Homo sapiens DDB2, DNA damage-binding protein 2 (entries 1 to 274 of 548)

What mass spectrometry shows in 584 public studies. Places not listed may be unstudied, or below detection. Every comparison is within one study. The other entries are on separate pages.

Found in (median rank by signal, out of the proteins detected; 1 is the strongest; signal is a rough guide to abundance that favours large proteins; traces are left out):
CaOV3 cells  no. 240 of 5000 (1 study)
IGROV1 cells  no. 300 of 5200 (1 study)
interventricular septum  no. 490 of 5400 (1 study)
KM12SM cells  no. 640 of 6700 (1 study)
KM12C cells  no. 860 of 6800 (1 study)
Merkel cell carcinoma xenograft tumor (Homo sapiens with Mus musculus)  no. 1200 of 11000 (1 study)
NIH:OVCAR-3 cells  no. 880 of 4900 (1 study)
EA.hy926 cells  no. 1100 of 7900 (2 studies, 900 to 1400)
JHOC-5 cells  no. 1100 of 6900 (2 studies, 170 to 2000)
KURAMOCHI cells  no. 930 of 5100 (1 study)
epidermis  no. 650 of 2400 (2 studies, 440 to 860)
colon cancer cells  no. 1100 of 6100 (1 study)
CD8+ CAR-T cells  no. 1200 of 6400 (1 study)
giant cell tumor of bone cells  no. 1300 of 7000 (1 study)
HaCaT cells  no. 1200 of 6600 (5 studies, 1000 to 2600)
CD4+ CAR-T cells  no. 1100 of 5100 (1 study)
OMM2.3 cells  no. 920 of 3300 (1 study)
HSMM-C3 cells  no. 1000 of 4100 (1 study)
kidney endothelial cells  no. 1600 of 8500 (1 study)
SNU-C5 cells (Homo sapiens with Escherichia coli)  no. 1700 of 9100 (1 study)
patient-derived tumoroids  no. 1500 of 6600 (1 study)
lung endothelial cells  no. 1600 of 8500 (1 study)
CD8+ T cell clones  no. 990 of 2800 (1 study)
SNU-C5 cells  no. 1700 of 8000 (1 study)
HFFF-TERT fibroblasts (Homo sapiens with human cytomegalovirus)  no. 1400 of 5800 (1 study)
brain endothelial cells  no. 1800 of 8500 (1 study)
A-498 cells  no. 1700 of 7400 (1 study)
fibroblasts (Homo sapiens with Human betaherpesvirus 5)  no. 1700 of 6900 (1 study)
SIG-M5 cells  no. 1600 of 5800 (1 study)
skin tumor  no. 1700 of 6500 (1 study)
CD4+ T cells  no. 1900 of 7700 (2 studies, 1000 to 2800)
aortic endothelial cells  no. 2000 of 8600 (1 study)
PeTa cells  no. 1300 of 3700 (1 study)
OCI-AML5 cells  no. 1700 of 5900 (1 study)
cardiac endothelial cells  no. 2000 of 8400 (1 study)
A673 cells  no. 1800 of 6300 (1 study)
U2OS cells  no. 1600 of 5200 (16 studies, middle half 1500 to 2200)
MUTZ-3 cells  no. 1400 of 4200 (1 study)
LNCaP AI cells  no. 1800 of 6700 (1 study)
mammary epithelial and breast cancer cell lines  no. 1500 of 4300 (1 study)
HT-1080 cells  no. 1600 of 5000 (5 studies, 900 to 2200)
NCI-H292 cells  no. 1800 of 6000 (1 study)
A549 cells (Homo sapiens with Simian adenovirus Y25 with Severe acute respiratory syndrome coronavirus 2)  no. 1900 of 6400 (1 study)
urothelial tumoroids  no. 1500 of 3800 (1 study)
HUVEC  no. 1900 of 6500 (5 studies, 1400 to 3300)
cervical squamous cell carcinoma cells  no. 1900 of 6300 (1 study)
WM239A cells  no. 2000 of 7200 (1 study)
N/TERT-1 keratinocytes  no. 2000 of 6900 (1 study)
NALM-6 cells  no. 2200 of 8100 (1 study)
endothelial cells  no. 1600 of 4300 (1 study)
induced regulatory T cells  no. 1400 of 3500 (1 study)
MV4-11 cells  no. 2000 of 7000 (4 studies, 1700 to 2600)
Huh7 cells (Homo sapiens with Severe acute respiratory syndrome coronavirus 2)  no. 1600 of 4200 (1 study)
MKL-1 cells (Homo sapiens with Merkel cell polyomavirus)  no. 1500 of 3900 (1 study)
OCI-AML3 cells  no. 1900 of 6000 (1 study)
DKFZ-BT40 cells  no. 1900 of 5600 (1 study)
HFFF-TERT fibroblasts  no. 2100 of 6900 (2 studies, 1400 to 2700)
podocytes  no. 1300 of 2700 (2 studies, 700 to 1900)
glioblastoma primary cells  no. 1400 of 3200 (1 study)
urothelial cells  no. 2200 of 7500 (1 study)
OMM2.5 cells  no. 1400 of 3400 (1 study)
A549 cells (Homo sapiens with Human adenovirus C serotype 5)  no. 1900 of 5600 (1 study)
HFF-1 cells  no. 2100 of 7200 (2 studies, 1600 to 2700)
HEK293 Flp-In cells  no. 2300 of 8400 (1 study)
HepG2 cells  no. 2100 of 7000 (16 studies, middle half 2000 to 2800)
ARPE-19 cells  no. 2100 of 6600 (2 studies, 1800 to 2300)
LPS141 cells  no. 2100 of 6600 (1 study)
K029A cells  no. 2100 of 6600 (1 study)
skin  no. 1900 of 5200 (3 studies, 1800 to 2000)
BxPC-3 cells  no. 1500 of 3400 (2 studies)
MOLM-13 cells  no. 2200 of 7600 (2 studies, 1900 to 2600)
H460 cells  no. 2100 of 6500 (1 study)
A549 cells (Homo sapiens with Influenza A virus)  no. 2200 of 7100 (4 studies, 1400 to 3400)
LN-229 cells  no. 1400 of 2900 (1 study)
SiHa cells (Homo sapiens with Human papillomavirus type 16)  no. 1600 of 3900 (1 study)
liver endothelial cells  no. 2400 of 8400 (1 study)
prostate cancer organoids  no. 2200 of 7100 (1 study)
D283 Med cells  no. 2500 of 9600 (1 study)
SCC-25 cells  no. 1500 of 3300 (1 study)
mobilized peripheral blood CD34+ cells  no. 2400 of 8300 (1 study)
T-ALL cells  no. 2300 of 7500 (1 study)
ML-2 cells  no. 2000 of 5800 (1 study)
LM3 cells  no. 1900 of 5300 (1 study)
A549 cells  no. 2100 of 6300 (27 studies, middle half 1600 to 2600)
WaGa cells (Homo sapiens with Merkel cell polyomavirus)  no. 1700 of 4200 (1 study)
endothelial colony forming cells  no. 2500 of 8300 (1 study)
enteroids  no. 2200 of 6300 (1 study)
HFFF-TERT fibroblasts (Homo sapiens with Vaccinia virus)  no. 2300 of 6900 (2 studies, 1500 to 3000)
anterior lens capsule  no. 2000 of 5500 (1 study)
OCI-AML2 cells  no. 2000 of 5200 (2 studies)
iPSC-derived retinal pigment epithelium  no. 2400 of 7600 (1 study)
HT-29 cells  no. 2600 of 9100 (3 studies, 330 to 5200)
embryoid bodies  no. 2300 of 7200 (1 study)
leukemic stem/progenitor cells  no. 2500 of 7800 (1 study)
urothelial cells (Homo sapiens with BK polyomavirus)  no. 2400 of 7500 (1 study)
MCF-7 cells  no. 2100 of 5900 (23 studies, middle half 1600 to 2600)
HFFF-TERT fibroblasts (Homo sapiens with Human betaherpesvirus 5)  no. 2200 of 6200 (1 study)
Flp-In 293 cells  no. 2400 of 7700 (1 study)
low-grade serous ovarian carcinoma cell lines  no. 2100 of 5500 (1 study)
ovarian clear cell carcinoma cells  no. 2200 of 6100 (1 study)
SD-1 cells  no. 2100 of 5700 (1 study)
MCF10A cells  no. 2400 of 6800 (4 studies, 1500 to 3700)
U-87 MG cells  no. 2500 of 7400 (3 studies, 810 to 2500)
T cells  no. 1800 of 4100 (4 studies, 1400 to 2300)
T2 cells  no. 2000 of 4700 (1 study)
HBLAK cells  no. 1400 of 2400 (1 study)
A2780 cells  no. 2500 of 7300 (3 studies, 200 to 5000)
iPSC-derived macrophages  no. 2500 of 7200 (2 studies)
DKFZ-BT66 cells  no. 2200 of 5700 (1 study)
A549-ACE2 cells  no. 2300 of 6000 (2 studies, 2100 to 2400)
SK-MEL-147 cells  no. 2600 of 8000 (1 study)
dermal fibroblasts  no. 2300 of 6200 (4 studies, 2000 to 3000)
vertebra  no. 2200 of 5700 (1 study)
melanoma  no. 2500 of 7300 (3 studies, 970 to 3000)
HEK293A cells  no. 2000 of 4400 (1 study)
granulosa cells  no. 2300 of 5700 (1 study)
NB1 cells  no. 2800 of 8300 (2 studies, 2200 to 3300)
choroid plexus organoids  no. 2400 of 6300 (1 study)
22Rv1 cells  no. 2300 of 5900 (2 studies, 1100 to 3600)
skull  no. 2200 of 5100 (1 study)
A549 cells (Homo sapiens with Severe acute respiratory syndrome coronavirus 2)  no. 2100 of 4500 (3 studies, 1700 to 2600)
A549-ACE2 cells (Homo sapiens with Severe acute respiratory syndrome coronavirus 2)  no. 2400 of 6000 (2 studies)
colon organoids  no. 2700 of 7500 (1 study)
SEM cells  no. 2800 of 8100 (1 study)
regulatory T cells  no. 1700 of 3100 (1 study)
urothelial tumor cells  no. 1900 of 3700 (1 study)
T47D cells  no. 2300 of 5700 (4 studies, 2200 to 4500)
Ishikawa cells  no. 2500 of 6800 (1 study)
HaCaT cells (Homo sapiens with Human alphaherpesvirus 1)  no. 2500 of 6600 (1 study)
vertebra bone marrow  no. 2300 of 5400 (1 study)
mesangial cells  no. 2600 of 6800 (1 study)
CD34+ hematopoietic stem/progenitor cells  no. 2600 of 7000 (1 study)
1321N1 cells  no. 3300 of 11000 (1 study)
LS180 cells  no. 3300 of 11000 (1 study)
U937 cells  no. 2600 of 6800 (2 studies, 2400 to 2800)
adrenal gland  no. 2600 of 6900 (2 studies, 2200 to 3000)
N/TERT keratinocytes  no. 2200 of 4700 (1 study)
pelvis bone marrow  no. 2300 of 5500 (1 study)
bone marrow mesenchymal stem cells  no. 2700 of 7100 (1 study)
CD4+CCR6+ T cells  no. 2200 of 5000 (1 study)
osteoblasts  no. 2700 of 7100 (1 study)
HSC-6 cells  no. 1800 of 3200 (1 study)
astrocytes  no. 2400 of 5600 (1 study)
lung microvascular endothelial cells  no. 2200 of 4600 (1 study)
blood outgrowth endothelial cells  no. 2900 of 8300 (1 study)
liver  no. 2300 of 5000 (4 studies, 500 to 2900)
GP2d cells  no. 2600 of 6700 (1 study)
HepAD38 cells  no. 2100 of 4400 (1 study)
neuroepithelial stem cells  no. 1800 of 3200 (1 study)
BT-20 cells  no. 2900 of 8100 (1 study)
SW480 cells  no. 2800 of 7400 (6 studies, 380 to 4700)
meibomian gland carcinoma cells  no. 2000 of 3800 (1 study)
colorectal tumor  no. 2900 of 8000 (2 studies, 990 to 4900)
AGS cells  no. 2400 of 5300 (3 studies, 2200 to 2500)
myotubes  no. 2300 of 4800 (1 study)
AMO-1 cells  no. 2400 of 5300 (1 study)
naive T cells  no. 2400 of 5400 (1 study)
A549 cells (Homo sapiens with Influenza B virus)  no. 2400 of 5300 (1 study)
prostate cancer cells  no. 3000 of 8400 (2 studies, 2400 to 3700)
activated CD4+ T cells  no. 1900 of 3400 (1 study)
A549-ACE2 cells (Homo sapiens with Severe acute respiratory syndrome-related coronavirus)  no. 2500 of 5700 (1 study)
cancer-associated fibroblasts  no. 2700 of 6700 (2 studies, 2300 to 3100)
OVCAR-3 cells  no. 3100 of 8700 (2 studies, 2400 to 3800)
cardiac organoids  no. 2700 of 6600 (1 study)
umbilical vein endothelial cells  no. 2600 of 5900 (3 studies, 2100 to 4100)
Jurkat cells  no. 2900 of 7100 (10 studies, middle half 2500 to 3300)
prostate tumor orthograft (Homo sapiens with Mus musculus)  no. 1800 of 3000 (1 study)
cultured breast cell line  no. 2800 of 6900 (1 study)
astrocytes (Homo sapiens with Human immunodeficiency virus 1 with Severe acute respiratory syndrome coronavirus 2)  no. 2500 of 5600 (1 study)
1BR3-hTERT cells  no. 2900 of 7400 (1 study)
medulloblastoma  no. 3100 of 8200 (1 study)
MOLT-4 cells  no. 2600 of 5600 (2 studies, 2500 to 2700)
A375 cells  no. 2700 of 6100 (11 studies, middle half 2100 to 3000)
pancreatic cancer cells  no. 2700 of 6300 (3 studies, 2500 to 3600)
medulloblastoma tumor  no. 3100 of 8300 (1 study)
exocrine pancreas  no. 2800 of 6700 (1 study)
lentoid bodies  no. 3200 of 8700 (1 study)
dermal lymphatic endothelial cells  no. 2400 of 4600 (1 study)
memory T cells  no. 2600 of 5500 (1 study)
brain microvascular endothelial cells  no. 2500 of 5100 (4 studies, 2100 to 2900)
HD-MB03 cells  no. 2300 of 4300 (2 studies, 1300 to 3300)
ERα-CALUX cells  no. 2400 of 4700 (1 study)
placenta barrier model  no. 2900 of 7000 (1 study)
HMC3 cells  no. 3200 of 8100 (2 studies, 2500 to 3800)
OPM-2 cells  no. 3200 of 8100 (1 study)
LP-1 cells  no. 3200 of 8100 (1 study)
A431 cells  no. 3100 of 7900 (3 studies, 1600 to 3900)
HCT116 cells  no. 2800 of 6300 (21 studies, middle half 2200 to 3100)
iPSC-derived microglia  no. 2900 of 6500 (1 study)
gastric cancer cell lines  no. 3100 of 7500 (1 study)
LNCaP cells  no. 2900 of 6600 (3 studies, 2600 to 3100)
EOL-1 cells  no. 2700 of 5900 (1 study)
internal thoracic artery endothelial cells  no. 2000 of 3000 (1 study)
thoracic aorta  no. 3000 of 6800 (1 study)
Huh7 cells  no. 3100 of 7300 (4 studies, 1800 to 4200)
DLD-1 cells  no. 3500 of 9300 (2 studies, 2900 to 4100)
Ewing sarcoma cells  no. 3100 of 7300 (1 study)
breast  no. 2800 of 5900 (1 study)
astrocytes (Homo sapiens with Severe acute respiratory syndrome coronavirus 2)  no. 2700 of 5600 (1 study)
skull bone marrow  no. 2400 of 4300 (1 study)
AML blasts  no. 2800 of 5800 (2 studies, 2100 to 3400)
U1 cells (Homo sapiens with Human immunodeficiency virus 1)  no. 2900 of 6400 (1 study)
NCI-H660 cells  no. 3500 of 9500 (1 study)
cerebral organoids  no. 3200 of 7500 (3 studies, 1400 to 3600)
renal proximal tubular epithelial cells  no. 3200 of 7500 (1 study)
iPSC-derived endothelial cells  no. 3000 of 6700 (1 study)
RC-K8 cells  no. 3300 of 7800 (1 study)
iPSC-derived neurons  no. 3400 of 8200 (2 studies, 2200 to 4500)
MDA-MB-415 cells  no. 2400 of 4000 (1 study)
coronary artery smooth muscle cells  no. 2400 of 4000 (1 study)
iPSC-derived myoblasts  no. 2800 of 5700 (1 study)
TT cells  no. 3400 of 8100 (1 study)
renal proximal tubular epithelial cells (Homo sapiens with BK polyomavirus)  no. 3300 of 7500 (1 study)
KYSE-270 cells  no. 3400 of 8300 (1 study)
MDA-MB-468 cells  no. 3500 of 8200 (2 studies, 3300 to 3600)
jejunal enteroids  no. 3100 of 6700 (1 study)
intestinal organoid monolayers (Homo sapiens with microbial community)  no. 3000 of 6300 (1 study)
brain  no. 2400 of 3800 (1 study)
transplanted colon organoids  no. 3100 of 6700 (1 study)
colorectal cancer organoids  no. 3100 of 6300 (2 studies, 3000 to 3200)
OKF6/TERT1 cells  no. 2500 of 4100 (1 study)
Caco-2 cells (Homo sapiens with Severe acute respiratory syndrome coronavirus 2)  no. 2800 of 5200 (1 study)
cardiac fibroblasts  no. 2400 of 3900 (1 study)
NCI-H929 cells  no. 3600 of 8500 (1 study)
HFF-1 cells (Homo sapiens with Human betaherpesvirus 5)  no. 2800 of 5100 (1 study)
skin-derived mast cells  no. 2500 of 4100 (1 study)
MRC-5 cells  no. 3000 of 5900 (1 study)
LM2 cells  no. 3400 of 7400 (1 study)
MM.1S cells  no. 3000 of 5900 (7 studies, 1500 to 4100)
embryonic stem cells  no. 3500 of 8000 (4 studies, 3000 to 4300)
RS4;11 cells  no. 3000 of 5800 (1 study)
iPSC-derived astrocytes  no. 3300 of 6900 (2 studies, 2000 to 4700)
RKO cells  no. 3400 of 7100 (4 studies, 2200 to 4900)
induced pluripotent stem cells  no. 3600 of 7900 (7 studies, 2300 to 4400)
HBEC3-KT cells  no. 2700 of 4600 (1 study)
MDA-MB-231 cells  no. 3900 of 9300 (5 studies, 2300 to 5700)
synovial fibroblasts  no. 3100 of 6000 (1 study)
dermal microvascular endothelial cells  no. 3300 of 6700 (2 studies, 3200 to 3400)
honeycomb cyst airway  no. 2400 of 3500 (1 study)
tumor  no. 3200 of 6200 (1 study)
SK-HEP-1 cells  no. 2500 of 3600 (1 study)
SUM159PT cells  no. 3200 of 6000 (2 studies, 3100 to 3200)
cancer cell lines  no. 3400 of 6900 (2 studies, 3200 to 3600)
pelvis  no. 3000 of 5400 (1 study)
MRC-5 cells (Homo sapiens with Simian adenovirus Y25 with Severe acute respiratory syndrome coronavirus 2)  no. 3200 of 5900 (1 study)
BT-474 cells  no. 3200 of 6100 (3 studies, 2600 to 3800)
Panc 10.05 cells  no. 3000 of 5500 (1 study)
T-REx-293 cells  no. 3900 of 8900 (1 study)
colon  no. 3100 of 5600 (2 studies, 2100 to 4200)
synovial membrane  no. 3500 of 7000 (1 study)
HAP1 cells  no. 3500 of 7200 (8 studies, middle half 2900 to 4500)
HEK293 cells  no. 3500 of 7100 (29 studies, middle half 2900 to 4000)
microglia  no. 3500 of 7200 (1 study)
TIG-3 cells  no. 3400 of 6700 (1 study)
gingival fibroblasts (Homo sapiens with Human alphaherpesvirus 1)  no. 3000 of 5200 (1 study)
KG-1 cells  no. 3300 of 6000 (1 study)
peripheral blood AML blasts  no. 3100 of 5500 (1 study)
intermediate monocytes  no. 2700 of 4100 (1 study)
QBI-293 cells  no. 3500 of 7000 (1 study)
MIA PaCa-2 cells  no. 3500 of 6900 (4 studies, 3000 to 4000)
VL-17A cells  no. 3300 of 6100 (1 study)
RCC4 cells  no. 3400 of 6300 (1 study)
SH-SY5Y cells  no. 3700 of 7500 (9 studies, middle half 2300 to 4300)
MD55A3 cells  no. 3700 of 7700 (1 study)
GAMG cells  no. 3600 of 7000 (2 studies, 3000 to 4100)
AsPC-1 cells  no. 3500 of 6700 (1 study)
Burkitt lymphoma tumor  no. 3000 of 4900 (1 study)
foreskin fibroblasts  no. 3600 of 7200 (1 study)
TEX cells  no. 3500 of 6800 (1 study)
keratinocytes  no. 2900 of 4600 (2 studies, 2400 to 3400)
induced hepatocytes  no. 3300 of 5900 (1 study)
AML cells  no. 3300 of 5700 (3 studies, 1300 to 3500)
pancreas  no. 3400 of 6200 (3 studies, 1600 to 3400)
nasal epithelium ALI culture  no. 2900 of 4300 (1 study)